## Protein content of an outer membrane-enriched peptidisc library from Escherichia coli K-12 W3110 (1 to 198 of 397)

Membranes from Escherichia coli K-12 strain W3110 were first extracted with the mild detergent Triton X-100, which mainly dissolves inner membrane proteins. The remaining insoluble material, enriched in outer membrane, was solubilized with the zwitterionic detergent LDAO. The extracted proteins were then transferred into peptidiscs, short amphipathic peptides that wrap membrane proteins in a water-soluble form, to make a library for mass spectrometry.

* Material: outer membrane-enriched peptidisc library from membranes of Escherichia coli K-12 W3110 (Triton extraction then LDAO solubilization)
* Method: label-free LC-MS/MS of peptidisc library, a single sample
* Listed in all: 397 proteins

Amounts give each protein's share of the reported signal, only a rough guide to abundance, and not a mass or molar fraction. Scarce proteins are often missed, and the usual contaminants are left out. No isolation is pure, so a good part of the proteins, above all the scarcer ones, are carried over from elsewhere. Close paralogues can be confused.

1. acrB — 13%, usual location: cell inner membrane
2. ompA — 7.8%, usual location: cell outer membrane
3. bamA — 2.7%, usual location: cell outer membrane
4. tsx — 2.4%, usual location: cell outer membrane
5. slyB — 2.3%, usual location: cell outer membrane
6. bamD — 2.2%, usual location: cell outer membrane
7. flu — 2.1%, usual location: periplasm and secreted
8. ybjP — 1.9%, usual location: cell membrane
9. btuB — 1.9%, usual location: cell outer membrane
10. cyoA — 1.8%, usual location: cell inner membrane
11. lptD — 1.6%, usual location: cell outer membrane
12. gatC — 1.5%, usual location: cell inner membrane
13. mlaA — 1.5%, usual location: cell outer membrane
14. ptsG — 1.1%, usual location: cell inner membrane
15. bamB — 1.1%, usual location: cell outer membrane
16. hflC — 1%, usual location: cell inner membrane
17. yjeI — 0.99%
18. atpF — 0.95%, usual location: cell inner membrane
19. nuoC — 0.92%, usual location: cytoplasm and cell inner membrane
20. yedD — 0.88%, usual location: cell membrane
21. rcsF — 0.84%, usual location: cell outer membrane
22. pntA — 0.82%, usual location: cell inner membrane
23. yajC — 0.71%, usual location: cell inner membrane
24. ftsH — 0.67%, usual location: cell inner membrane
25. hflK — 0.62%, usual location: cell inner membrane
26. nuoI — 0.61%, usual location: cell inner membrane
27. narG — 0.51%, usual location: cell membrane
28. osmE — 0.5%, usual location: cell inner membrane
29. bamC — 0.5%, usual location: cell outer membrane
30. tamA — 0.49%, usual location: cell outer membrane
31. cydA — 0.47%, usual location: cell inner membrane
32. yedF — 0.45%
33. narH — 0.44%, usual location: cell membrane
34. icd — 0.44%
35. gatZ — 0.42%
36. tolC — 0.42%, usual location: cell outer membrane
37. deoB — 0.4%, usual location: cytoplasm
38. tnaA — 0.36%, usual location: cytoplasm
39. glpK — 0.36%
40. cstA — 0.35%, usual location: cell inner membrane
41. dacA — 0.35%, usual location: cell inner membrane
42. yibN — 0.34%
43. lamB — 0.34%, usual location: cell outer membrane
44. gatB — 0.32%, usual location: cytoplasm
45. wzzE — 0.31%, usual location: cell inner membrane
46. wzzB — 0.31%, usual location: cell inner membrane
47. fadE — 0.3%
48. manX — 0.29%, usual location: cytoplasm and cell inner membrane
49. nuoA — 0.29%, usual location: cell inner membrane
50. dacC — 0.28%, usual location: cell inner membrane
51. frdA — 0.28%, usual location: cell inner membrane
52. lpp — 0.27%, usual location: cell outer membrane and secreted
53. secD — 0.27%, usual location: cell inner membrane
54. sdhB — 0.25%, usual location: cell inner membrane
55. nuoG — 0.25%, usual location: cytoplasm and cell inner membrane
56. sdhA — 0.25%, usual location: cell inner membrane
57. lptE — 0.24%, usual location: cell outer membrane
58. gatA — 0.24%, usual location: cytoplasm
59. yidC — 0.23%, usual location: cell inner membrane
60. yhhM — 0.23%
61. pntB — 0.2%, usual location: cell inner membrane
62. lptM — 0.19%, usual location: cell outer membrane
63. qmcA — 0.19%, usual location: cell inner membrane
64. yhiI — 0.19%
65. mtlA — 0.18%, usual location: cell inner membrane
66. hybC — 0.18%, usual location: cell membrane
67. fecA — 0.17%, usual location: cell outer membrane
68. ydgA — 0.17%, usual location: cell inner membrane
69. aceB — 0.17%, usual location: cytoplasm
70. dcuA — 0.17%, usual location: cell inner membrane
71. ompC — 0.16%, usual location: cell outer membrane
72. ybhG — 0.16%, usual location: periplasm
73. putA — 0.16%
74. cyoB — 0.16%, usual location: cell inner membrane
75. lpoB — 0.15%, usual location: cell outer membrane
76. glpD — 0.15%, usual location: cytoplasm
77. nuoF — 0.15%
78. rodZ — 0.14%, usual location: cell inner membrane
79. glpF — 0.14%, usual location: cell inner membrane
80. ydjY — 0.14%
81. nuoB — 0.13%, usual location: cell inner membrane
82. hemX — 0.13%, usual location: cell inner membrane
83. manZ — 0.13%, usual location: cell inner membrane
84. nupC — 0.13%, usual location: cell inner membrane
85. atpD — 0.13%, usual location: cell inner membrane
86. gatD — 0.13%
87. ompW — 0.12%, usual location: cell outer membrane
88. frdB — 0.12%, usual location: cell inner membrane
89. yrfF — 0.12%, usual location: cell inner membrane
90. gatY — 0.12%
91. dnaK — 0.11%, usual location: cytoplasm and cell inner membrane
92. wrbA — 0.11%
93. ygiB — 0.11%
94. mltA — 0.11%, usual location: cell outer membrane
95. fhuA — 0.11%, usual location: cell outer membrane
96. ppiD — 0.1%, usual location: cell inner membrane
97. slp — 0.1%, usual location: cell outer membrane
98. loiP — 0.1%, usual location: cell outer membrane
99. tamB — 0.1%, usual location: cell inner membrane
100. sppA — 0.1%, usual location: cell inner membrane
101. ygiM — 0.098%, usual location: membrane
102. mipA — 0.096%, usual location: cell outer membrane
103. acnB — 0.093%
104. emrA — 0.088%, usual location: cell inner membrane
105. dcrB — 0.088%, usual location: cell membrane
106. sthA — 0.087%, usual location: cytoplasm
107. aceE — 0.086%
108. kbl — 0.085%
109. sdaC — 0.084%, usual location: cell inner membrane
110. lepB — 0.082%, usual location: cell inner membrane
111. lpoA — 0.081%, usual location: cell outer membrane
112. tatA — 0.077%, usual location: cell inner membrane
113. ybhC — 0.075%, usual location: cell outer membrane
114. purA — 0.074%, usual location: cytoplasm
115. napG — 0.074%, usual location: periplasm
116. ompX — 0.073%, usual location: cell outer membrane
117. nlpC — 0.072%, usual location: cell membrane
118. sseA — 0.071%, usual location: cytoplasm
119. rplE — 0.068%
120. treB — 0.068%, usual location: cell inner membrane
121. nagE — 0.067%, usual location: cell inner membrane
122. hybA — 0.066%, usual location: periplasm
123. rne — 0.065%, usual location: cytoplasm and cell inner membrane
124. nfrA — 0.063%, usual location: cell outer membrane
125. yajG — 0.063%, usual location: cell membrane
126. elaB — 0.062%, usual location: cell inner membrane
127. deoA — 0.062%
128. dld — 0.06%, usual location: cell inner membrane
129. acrA — 0.059%, usual location: cell inner membrane
130. psd — 0.058%, usual location: cell membrane
131. mltB — 0.058%, usual location: cell outer membrane
132. ybcH — 0.057%
133. malK — 0.057%, usual location: cell inner membrane
134. dmsA — 0.053%, usual location: cell membrane
135. secB — 0.053%, usual location: cytoplasm
136. yaiW — 0.052%
137. ppsA — 0.052%
138. metK — 0.05%, usual location: cytoplasm
139. rpsE — 0.049%
140. secF — 0.048%, usual location: cell inner membrane
141. yfhM — 0.047%, usual location: cell inner membrane
142. yfeY — 0.046%
143. nusG — 0.046%
144. yfgM — 0.045%, usual location: cell inner membrane
145. dnaJ — 0.045%, usual location: cytoplasm
146. secY — 0.044%, usual location: cell inner membrane
147. crp — 0.044%
148. ptsI — 0.043%, usual location: cytoplasm
149. yidQ — 0.042%
150. pykA — 0.041%
151. gadC — 0.04%, usual location: cell inner membrane
152. dadA — 0.039%, usual location: cell inner membrane
153. acs — 0.038%
154. mltC — 0.038%, usual location: cell outer membrane
155. eptC — 0.038%, usual location: cell inner membrane
156. rfbB — 0.035%
157. rpsB — 0.035%
158. yfeX — 0.035%, usual location: cytoplasm
159. hldD — 0.034%
160. uspA — 0.033%, usual location: cytoplasm
161. yhbS — 0.033%
162. prfB — 0.033%, usual location: cytoplasm
163. fabH — 0.032%, usual location: cytoplasm
164. mreB — 0.031%, usual location: cytoplasm
165. rplB — 0.031%
166. lnt — 0.031%, usual location: cell inner membrane
167. cydB — 0.03%, usual location: cell inner membrane
168. rplJ — 0.03%
169. pyrG — 0.029%, usual location: cytoplasm
170. btsT — 0.029%, usual location: cell inner membrane
171. upp — 0.029%
172. iraP — 0.029%, usual location: cytoplasm
173. recA — 0.028%, usual location: cytoplasm
174. fruA — 0.028%, usual location: cell inner membrane
175. clpB — 0.027%, usual location: cytoplasm
176. metQ — 0.027%, usual location: cell membrane
177. emtA — 0.027%, usual location: cell outer membrane
178. cdh — 0.026%, usual location: cell inner membrane
179. yecF — 0.026%
180. fiu — 0.026%, usual location: cell outer membrane
181. ydcL — 0.026%, usual location: cell membrane
182. galU — 0.025%
183. ydgH — 0.025%
184. waaL — 0.025%, usual location: cell inner membrane
185. accC — 0.024%
186. yqjD — 0.024%, usual location: cell inner membrane
187. fbaA — 0.024%
188. rfbD — 0.023%
189. nlpE — 0.023%, usual location: cell outer membrane
190. lolB — 0.023%, usual location: cell outer membrane
191. mrcB — 0.022%, usual location: cell inner membrane
192. amiD — 0.022%, usual location: cell outer membrane
193. yfhG — 0.022%
194. ompT — 0.022%, usual location: cell outer membrane
195. rplP — 0.021%
196. tolQ — 0.021%, usual location: cell inner membrane
197. malF — 0.021%, usual location: cell inner membrane
198. digH — 0.021%, usual location: cell outer membrane

Outer membrane β-barrels such as OmpA, BamA, Tsx, BtuB, LptD, TolC and maltoporin rank high, alongside outer membrane lipoproteins including SlyB, BamD, MlaA and RcsF. Inner membrane proteins such as the AcrB efflux pump, respiratory enzymes and sugar transporters of the PTS also remain prominent, so the enrichment for outer membrane is partial. Cytoplasmic proteins such as isocitrate dehydrogenase and tryptophanase are carried along at lower levels. Values are each protein's share of the total intensity in the library, not absolute amounts.